PE P-18:1_18:1

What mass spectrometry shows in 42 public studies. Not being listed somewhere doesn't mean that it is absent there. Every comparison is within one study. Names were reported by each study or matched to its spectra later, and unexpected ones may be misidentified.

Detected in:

blood plasma (Homo sapiens)  4 studies
liver (Mus musculus)  3 studies
blood plasma (Mus musculus)  3 studies
brain (Mus musculus)  2 studies
feces (Mus musculus)  2 studies
bone marrow-derived macrophages (Mus musculus)  2 studies
right ventricle (Ovis aries)  2 studies
Abram cells (Canis lupus familiaris)  1 study
Angus cells (Canis lupus familiaris)  1 study
Bliley cells (Canis lupus familiaris)  1 study
C2 cells (Canis lupus familiaris)  1 study
CML10C2 cells (Canis lupus familiaris)  1 study
CML6M cells (Canis lupus familiaris)  1 study
CMT12 cells (Canis lupus familiaris)  1 study
CMT27 cells (Canis lupus familiaris)  1 study
CTAC cells (Canis lupus familiaris)  1 study
Cindy-HSA cells (Canis lupus familiaris)  1 study
D17 cells (Canis lupus familiaris)  1 study
DH82 cells (Canis lupus familiaris)  1 study
Den-HSA cells (Canis lupus familiaris)  1 study
Gracie cells (Canis lupus familiaris)  1 study
HMPOS cells (Canis lupus familiaris)  1 study
Jones cells (Canis lupus familiaris)  1 study
Kinsey cells (Canis lupus familiaris)  1 study
McKinley cells (Canis lupus familiaris)  1 study
Moresco cells (Canis lupus familiaris)  1 study
Nike cells (Canis lupus familiaris)  1 study
OS24 cells (Canis lupus familiaris)  1 study
OSA8 cells (Canis lupus familiaris)  1 study
PARKS cells (Canis lupus familiaris)  1 study
SB cells (Canis lupus familiaris)  1 study
STSA-1 cells (Canis lupus familiaris)  1 study
Tyler1 cells (Canis lupus familiaris)  1 study
Tyler2 cells (Canis lupus familiaris)  1 study
Yamane cells (Canis lupus familiaris)  1 study
skeletal muscle (Danio rerio)  1 study
HEK293 cells (Homo sapiens)  1 study
dedifferentiated liposarcoma cells (Homo sapiens)  1 study
subcutaneous adipose tissue (Homo sapiens)  1 study
visceral adipose tissue (Homo sapiens)  1 study
superior frontal grey matter (Homo sapiens)  1 study
superior frontal white matter (Homo sapiens)  1 study
superior parietal grey matter (Homo sapiens)  1 study
superior parietal white matter (Homo sapiens)  1 study
A375 cells (Homo sapiens)  1 study
hippocampus (Homo sapiens)  1 study
HCT116 spheroids (Homo sapiens)  1 study
HT-29 spheroids (Homo sapiens)  1 study
U2OS cells (Homo sapiens)  1 study
MCF-7 cells (Homo sapiens)  1 study
T-47D cells (Homo sapiens)  1 study
A549 cells (Homo sapiens)  1 study
temporal cortex (Brodmann area 38) (Homo sapiens)  1 study
Hep3B cells (Homo sapiens)  1 study
dorsolateral prefrontal cortex (Homo sapiens)  1 study
HT-1080 cells (Homo sapiens)  1 study
adipocyte spheroids (Homo sapiens)  1 study
C2C12 cells (Mus musculus)  1 study
adrenal gland (Mus musculus)  1 study
brown adipose tissue (Mus musculus)  1 study
ear skin (Mus musculus)  1 study
eye (Mus musculus)  1 study
kidney (Mus musculus)  1 study
skeletal muscle (Mus musculus)  1 study
testis (Mus musculus)  1 study
white adipose tissue (Mus musculus)  1 study
cecal contents (Mus musculus)  1 study
cecal contents (Mus musculus with Clostridioides difficile)  1 study
heart (Mus musculus)  1 study
optic nerve (Mus musculus)  1 study
embryonic fibroblasts (Mus musculus)  1 study
inguinal adipose tissue (Mus musculus)  1 study
perigonadal adipose tissue (Mus musculus)  1 study
lung (Mus musculus)  1 study
heart ventricle (Mus musculus)  1 study
CD8+ T cells (Mus musculus)  1 study
mPDAC1 cells (Mus musculus)  1 study
pancreatic cancer cells (Mus musculus)  1 study
cerebrum (Mus musculus)  1 study
spleen (Myotis lucifugus)  1 study
spleen (Myotis lucifugus with Pseudogymnoascus destructans)  1 study
white adipose tissue (Myotis lucifugus)  1 study

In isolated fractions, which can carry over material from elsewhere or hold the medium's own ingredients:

skeletal muscle, mitochondria (Homo sapiens)  1 study
kidney cortex, mitochondria (Rattus norvegicus)  1 study

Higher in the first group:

TLR2 ligand (48 h) vs untreated [bone marrow-derived macrophages from male C57BL/6J mice]: 2.4× (n=4)
TLR7 ligand (48 h) vs untreated [bone marrow-derived macrophages from male C57BL/6J mice]: 4× (n=4)
TLR9 ligand (48 h) vs untreated [bone marrow-derived macrophages from male C57BL/6J mice]: 4.1× (n=4)
TLR7 ligand (48 h) vs no ligand, both preloaded with acetylated LDL [bone marrow-derived macrophages from male C57BL/6J mice]: 1.5× (n=4)
TLR9 ligand (48 h) vs no ligand, both preloaded with acetylated LDL [bone marrow-derived macrophages from male C57BL/6J mice]: 1.5× (n=4)
TLR2 ligand (48 h) vs untreated [bone marrow-derived macrophages differentiated in culture from C57BL/6J mice]: 2.6× (n=4)
TLR7 ligand (48 h) vs untreated [bone marrow-derived macrophages differentiated in culture from C57BL/6J mice]: 3× (n=4)
TLR9 ligand (48 h) vs untreated [bone marrow-derived macrophages differentiated in culture from C57BL/6J mice]: 2.8× (n=4)
TLR2 ligand (48 h) vs untreated, wild type [bone marrow-derived macrophages from C57BL/6J mice]: 2.5× (n=4)
TLR2 ligand (48 h) vs untreated, TRIF knockout [bone marrow-derived macrophages from C57BL/6J mice]: 2.3× (n=4)
TLR4 ligand (48 h) vs untreated, TRIF knockout [bone marrow-derived macrophages from C57BL/6J mice]: 2.4× (n=3)
TLR2 ligand (48 h) vs untreated [bone marrow-derived macrophages from C57BL/6J mice]: 2.5× (n=4)
TLR7 ligand (48 h) vs untreated [bone marrow-derived macrophages from C57BL/6J mice]: 2.6× (n=4)
TLR9 ligand (48 h) vs untreated [bone marrow-derived macrophages from C57BL/6J mice]: 2.6× (n=4)
TLR4 ligand vs untreated [bone marrow-derived macrophages from C57BL/6J mice, wild-type]: 1.7× (n=4)
TLR4 ligand vs untreated, in IFNAR knockout cells [bone marrow-derived macrophages from C57BL/6J mice, IFNAR knockout]: 2.4× (n=4)
phosphoethanolamine (1 day) vs control medium [activated OT-I CD8+ T cells from mice expanded in culture]: 3.2× (n=5)
phosphoethanolamine (3 days) vs control medium [activated OT-I CD8+ T cells from mice expanded in culture]: 3.1× (n=5)
phosphoethanolamine (5 days) vs control medium [activated OT-I CD8+ T cells from mice expanded in culture]: 4.2× (n=5)
30 h after C. difficile challenge vs before challenge [cecal content of cefoperazone-treated adult C57BL/6 mice]: 1.6× (n=7)
dilated cardiomyopathy vs non-transgenic, both on standard chow [ventricles of 26-week-old female mice]: 3.2× (n=8)
alkylglycerol diet vs standard chow, in dilated cardiomyopathy [ventricles of 26-week-old female mice]: 1.9× (n=7)
dilated cardiomyopathy vs non-transgenic, both on standard chow [ventricles of 26-week-old male mice]: 3.6× (n=7)
alkylglycerol diet vs standard chow, in dilated cardiomyopathy [ventricles of 26-week-old male mice]: 1.7× (n=8)
Fads2 knockout vs wild type [liver of 8-10 week old male C57BL/6J mice]: 3× (n=3)
chronic 10% CCl4 vs olive oil control [liver of adult male mice]: 2× (n=6)
acute 1% CCl4 vs olive oil control [liver of adult male mice]: 1.5× (n=6)
acute 5% CCl4 vs olive oil control [liver of adult male mice]: 1.6× (n=6)
lipid-depleted vs lipid-replete serum, in RPMI [KrasG12D; Trp53-null mouse pancreatic ductal adenocarcinoma cells (mPDAC1) cultured in RPMI-1640]: 4× (n=3)

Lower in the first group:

swim training (4 weeks) vs non-swimming [blood plasma of adult male FVB/N mice]: 1.6× (n=6)
streptozotocin-induced diabetes (16 weeks) vs non-diabetic vehicle [blood plasma of adult male FVB/NJ mice]: 2.1× (n=6)
acetylated LDL preload vs untreated [bone marrow-derived macrophages from male C57BL/6J mice]: 1.8× (n=4)
TLR4 ligand (48 h) vs no ligand, both preloaded with acetylated LDL [bone marrow-derived macrophages from male C57BL/6J mice]: 1.7× (n=4)
TLR3 ligand (48 h) vs untreated, wild type [bone marrow-derived macrophages from C57BL/6J mice]: 2× (n=3)
giredestrant (14 days) vs DMSO [human MCF-7 breast cancer cells]: 1.7× (n=4)
newborn (day of birth) vs near-term fetus (gestational day 142) [right ventricle heart tissue of near-term fetal and newborn sheep]: 1.7× (n=7)